# Caenorhabditis elegans acdh-7 (Acyl CoA DeHydrogenase)

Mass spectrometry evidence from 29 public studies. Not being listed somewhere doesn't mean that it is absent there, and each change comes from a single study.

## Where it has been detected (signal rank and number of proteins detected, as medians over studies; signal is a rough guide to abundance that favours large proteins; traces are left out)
dauer larva — no. 210 of 3100 (1 study)
larva — no. 370 of 3300 (1 study)
whole animal — no. 600 of 4700 (4 studies, 440 to 770)
intestine — no. 430 of 2100 (1 study)
whole body (Caenorhabditis elegans with Salmonella enterica) — no. 170 of 320 (1 study)
whole organism — no. 620 of 4100 (6 studies, 420 to 990)
whole worm — no. 380 of 1400 (1 study)
embryo — no. 450 of 1900 (1 study)
whole body — no. 610 of 3300 (8 studies, middle half 470 to 890)
L4 larva — no. 530 of 1700 (1 study)
adult worm — no. 720 of 2100 (1 study)
young adult — no. 1200 of 4900 (3 studies, 380 to 1300)
gonad — no. 1400 of 2500 (1 study)

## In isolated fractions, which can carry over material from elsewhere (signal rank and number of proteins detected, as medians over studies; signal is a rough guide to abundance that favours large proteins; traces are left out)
whole-animal lysate, insoluble fraction — no. 230 of 2700 (1 study)
whole-animal lysate, soluble fraction — no. 480 of 4000 (1 study)
whole animal, insoluble fraction — no. 550 of 3900 (1 study)
whole animal, polysomes — no. 770 of 2900 (1 study)

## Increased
adult day 12 vs adult day 2, both control RNAi, in whole adult Caenorhabditis elegans worms fed E. coli HT115: 1.8× (n=5)

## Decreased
L3 larvae (exiting dauer) vs dauer larvae, in whole daf-2(e1370) mutant Caenorhabditis elegans larvae: 2.1× (n=3)
added Sip1 vs no added chaperone, in soluble fraction of lysate from non-synchronized hsp-17 deletion Caenorhabditis elegans heated at 37 °C: 1.8× (n=4)
tif-1A RNAi vs control RNAi at adult day 12, in whole adult Caenorhabditis elegans worms fed E. coli HT115: 1.8× (n=5)

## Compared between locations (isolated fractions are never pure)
gonad vs intestine, single-worm tissue, in Caenorhabditis elegans: 10× lower (n=6)
gonad vs intestine, tissue pooled from five worms, in Caenorhabditis elegans: 8.4× lower (n=4)
gonad vs intestine, in Caenorhabditis elegans: 11× lower (n=3)